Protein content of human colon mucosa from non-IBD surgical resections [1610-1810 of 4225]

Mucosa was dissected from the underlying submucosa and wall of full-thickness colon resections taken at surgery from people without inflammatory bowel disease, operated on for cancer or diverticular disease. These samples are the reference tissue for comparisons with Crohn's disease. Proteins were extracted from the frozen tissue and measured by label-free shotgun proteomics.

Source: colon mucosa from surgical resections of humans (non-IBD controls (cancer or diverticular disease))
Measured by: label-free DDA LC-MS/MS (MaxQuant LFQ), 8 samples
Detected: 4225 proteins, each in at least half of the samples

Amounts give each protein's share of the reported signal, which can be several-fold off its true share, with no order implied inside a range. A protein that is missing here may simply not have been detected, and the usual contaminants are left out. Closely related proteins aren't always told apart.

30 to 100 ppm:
gene,description
AAAS,Aladin
ABI1,Abl interactor 1
ACOT9,"Acyl-coenzyme A thioesterase 9, mitochondrial"
ACSL3,Fatty acid CoA ligase Acsl3
ADAR,Double-stranded RNA-specific adenosine deaminase
ADGRE5,Adhesion G protein-coupled receptor E5
ADK,Adenosine kinase
ADRM1,Proteasomal ubiquitin receptor ADRM1
ADSS2,Adenylosuccinate synthetase isozyme 2
AGPS,"Alkyldihydroxyacetonephosphate synthase, peroxisomal"
AHSA1,Activator of 90 kDa heat shock protein ATPase homolog 1
ANKFY1,Rabankyrin-5
AP1M2,AP-1 complex subunit mu-2
APOC1,Apolipoprotein C-I
APOC3,Apolipoprotein C-III
ASPH,Aspartyl/asparaginyl beta-hydroxylase
ATAD3A,ATPase family AAA domain-containing protein 3A
ATP2B1,Plasma membrane calcium-transporting ATPase 1
BCAM,Basal cell adhesion molecule
C1S,Complement C1s subcomponent
CACYBP,Calcyclin-binding protein
CALB2,Calretinin
CARMIL1,F-actin-uncapping protein LRRC16A
CARS1,"Cysteine--tRNA ligase, cytoplasmic"
CAV2,Caveolin-2
CBX5,Chromobox protein homolog 5
CD14,Monocyte differentiation antigen CD14
CD81,CD81 antigen
CFI,Complement factor I
CFL2,Cofilin-2
CHDH,"Choline dehydrogenase, mitochondrial"
CHID1,Chitinase domain-containing protein 1
CISD2,CDGSH iron-sulfur domain-containing protein 2
CLEC3B,Tetranectin
CNOT1,CCR4-NOT transcription complex subunit 1
COL1A2,Collagen alpha-2(I) chain
COLGALT1,Procollagen galactosyltransferase 1
COPS2,COP9 signalosome complex subunit 2
COPS3,COP9 signalosome complex subunit 3
CRKL,Crk-like protein
CST3,Cystatin-C
CTSL,Procathepsin L
CUL3,Cullin-3
CYB5R1,NADH-cytochrome b5 reductase 1
CYRIB,CYFIP-related Rac1 interactor B
CZIB,CXXC motif containing zinc binding protein
DAD1,Dolichyl-diphosphooligosaccharide--protein glycosyltransferase subunit DAD1
DAG1,Dystroglycan 1
DCPS,m7GpppX diphosphatase
DDRGK1,DDRGK domain-containing protein 1
DDX19A/DDX19B,ATP-dependent RNA helicase DDX19A
DENR,Density-regulated protein
DHRS1,Dehydrogenase/reductase SDR family member 1
DHRS4,Dehydrogenase/reductase SDR family member 4
DSC2,Desmocollin-2
DTYMK,Thymidylate kinase
ECHDC1,Ethylmalonyl-CoA decarboxylase
EDF1,Endothelial differentiation-related factor 1
EIF3M,Eukaryotic translation initiation factor 3 subunit M
EIF4G2,Eukaryotic translation initiation factor 4 gamma 2
ELOC,Elongin-C
ENDOD1,Endonuclease domain-containing 1 protein
ENSP00000355086,
ENSP00000384312,
ENSP00000410214,
ENSP00000447990,
ENSP00000454746,
ENSP00000464087,
ENSP00000475027,
ENSP00000475096,
EPS15L1,Epidermal growth factor receptor substrate 15-like 1
EXOC8,Exocyst complex component 8
FAT3,Protocadherin Fat 3
FKBP11,Peptidyl-prolyl cis-trans isomerase FKBP11
GALNT3,Polypeptide N-acetylgalactosaminyltransferase 3
GBE1,"1,4-alpha-glucan-branching enzyme"
GHITM,Growth hormone-inducible transmembrane protein
GNE,Bifunctional UDP-N-acetylglucosamine 2-epimerase/N-acetylmannosamine kinase
GPD1,"Glycerol-3-phosphate dehydrogenase [NAD(+)], cytoplasmic"
GPNMB,Transmembrane glycoprotein NMB
GPS1,COP9 signalosome complex subunit 1
GPT,Alanine aminotransferase 1
GPX2,Glutathione peroxidase 2
HBG2,Hemoglobin subunit gamma-2
HEPH,Hephaestin
HMGCS1,"Hydroxymethylglutaryl-CoA synthase, cytoplasmic"
HPCAL1/HPCA,Hippocalcin-like protein 1
IDE,Insulin-degrading enzyme
ILVBL,2-hydroxyacyl-CoA lyase 2
IRGQ,Immunity-related GTPase family Q protein
ISOC1,Isochorismatase domain-containing protein 1
KLC1,Kinesin light chain 1
LSS,Lanosterol synthase
LZIC,Protein LZIC
MAP1B,Microtubule-associated protein 1B
MBOAT7,Membrane-bound acylglycerophosphatidylinositol O-acyltransferase MBOAT7
MCCC1,"Methylcrotonoyl-CoA carboxylase subunit alpha, mitochondrial"
MECP2,Methyl-CpG-binding protein 2
MMUT,"Methylmalonyl-CoA mutase, mitochondrial"
MRC2,C-type mannose receptor 2
MRPS26,Small ribosomal subunit protein mS26
MUC12,Mucin-12
MYO1B,Unconventional myosin-Ib
MYO1E,Unconventional myosin-Ie
MYO7B,Unconventional myosin-VIIb
NAGA,Alpha-N-acetylgalactosaminidase
NAPG,Gamma-soluble NSF attachment protein
NAXE,NAD(P)H-hydrate epimerase
NCEH1,Neutral cholesterol ester hydrolase 1
NCK1,SH2/SH3 adapter protein NCK1
NCLN,BOS complex subunit NCLN
NDUFA13,NADH dehydrogenase [ubiquinone] 1 alpha subcomplex subunit 13
NDUFA2,NADH dehydrogenase [ubiquinone] 1 alpha subcomplex subunit 2
NDUFB11,"NADH dehydrogenase [ubiquinone] 1 beta subcomplex subunit 11, mitochondrial"
NDUFB3,NADH dehydrogenase [ubiquinone] 1 beta subcomplex subunit 3
NDUFB4,NADH dehydrogenase [ubiquinone] 1 beta subcomplex subunit 4
NIT1,Deaminated glutathione amidase
NPTN,Neuroplastin
NSUN2,RNA cytosine C(5)-methyltransferase NSUN2
NUDT5,ADP-sugar pyrophosphatase
NUP93,Nuclear pore complex protein Nup93
OAT,"Ornithine aminotransferase, mitochondrial"
OCIAD2,OCIA domain-containing protein 2
OLFM4,Olfactomedin-4
OSTC,Oligosaccharyltransferase complex subunit OSTC
PABPC4,Polyadenylate-binding protein 4
PCBD1,Pterin-4-alpha-carbinolamine dehydratase
PDAP1,28 kDa heat- and acid-stable phosphoprotein
PDCD5,Programmed cell death protein 5
PECAM1,Platelet endothelial cell adhesion molecule
PFDN1,Prefoldin subunit 1
PGAM5,"Serine/threonine-protein phosphatase PGAM5, mitochondrial"
PLPBP,Pyridoxal phosphate homeostasis protein
PMPCB,Mitochondrial-processing peptidase subunit beta
PNN,Pinin
PPCS,Phosphopantothenate--cysteine ligase
PPP2R2A,Serine/threonine-protein phosphatase 2A 55 kDa regulatory subunit B alpha isoform
PPT1,Palmitoyl-protein thioesterase 1
PRRC2C,Protein PRRC2C
PSMB10,Proteasome subunit beta type-10
PTGES2,Prostaglandin E synthase 2
PTGR1,Prostaglandin reductase 1
PTPA,Serine/threonine-protein phosphatase 2A activator
PTPN1,Tyrosine-protein phosphatase non-receptor type 1
PYCR1,"Pyrroline-5-carboxylate reductase 1, mitochondrial"
RAB18,Ras-related protein Rab-18
RANBP3,Ran-binding protein 3
RAP1GDS1,Rap1 GTPase-GDP dissociation stimulator 1
RBM39,RNA-binding protein 39
RPS23,Small ribosomal subunit protein uS12
RPS24,Small ribosomal subunit protein eS24
RPS29,Small ribosomal subunit protein uS14
RUFY1,RUN and FYVE domain-containing protein 1
SART1,U4/U6.U5 tri-snRNP-associated protein 1
SCCPDH,Saccharopine dehydrogenase-like oxidoreductase
SCPEP1,Retinoid-inducible serine carboxypeptidase
SCRN1,Secernin-1
SEC16A,Protein transport protein Sec16A
SEC24D,Protein transport protein Sec24D
SEC62,Translocation protein SEC62
SEL1L,Protein sel-1 homolog 1
SERPINB9,Serpin B9
SGTA,Small glutamine-rich tetratricopeptide repeat-containing protein alpha
SLC25A12,"Electrogenic aspartate/glutamate antiporter SLC25A12, mitochondrial"
SLC26A2,Sulfate transporter
SLC3A2,Amino acid transporter heavy chain SLC3A2
SLC4A4,Electrogenic sodium bicarbonate cotransporter 1
SMARCA4,SWI/SNF-related matrix-associated actin-dependent regulator of chromatin subfamily A member 4
SMARCA5,SWI/SNF-related matrix-associated actin-dependent regulator of chromatin subfamily A member 5
SNAP23,Synaptosomal-associated protein 23
SNRPA,U1 small nuclear ribonucleoprotein A
SNX3,Sorting nexin-3
SORBS3,Vinexin
SPCS3,Signal peptidase complex subunit 3
SRC,Proto-oncogene tyrosine-protein kinase Src
SRP54,Signal recognition particle subunit SRP54
SRSF9,Serine/arginine-rich splicing factor 9
STIM1,Stromal interaction molecule 1
STMN1,Stathmin
STXBP2,Syntaxin-binding protein 2
SURF4,Surfeit locus protein 4
SYK,Tyrosine-protein kinase SYK
TBC1D15,TBC1 domain family member 15
THUMPD1,THUMP domain-containing protein 1
TIPRL,TIP41-like protein
TJP1,Tight junction protein 1
TMEM33,Transmembrane protein 33
TP53I3,Quinone oxidoreductase PIG3
TSTD1,Thiosulfate:glutathione sulfurtransferase
TTC1,Tetratricopeptide repeat protein 1
TUBB8,Tubulin beta-8 chain
TXLNA,Alpha-taxilin
U2AF1,Splicing factor U2AF 35 kDa subunit
UBE2I,SUMO-conjugating enzyme UBC9
UBTF,Nucleolar transcription factor 1
UBXN4,UBX domain-containing protein 4
UQCR10,Cytochrome b-c1 complex subunit 9
USH1C,Harmonin
VAMP8,Vesicle-associated membrane protein 8
VCAN,Versican core protein
ZZEF1,Zinc finger ZZ-type and EF-hand domain-containing protein 1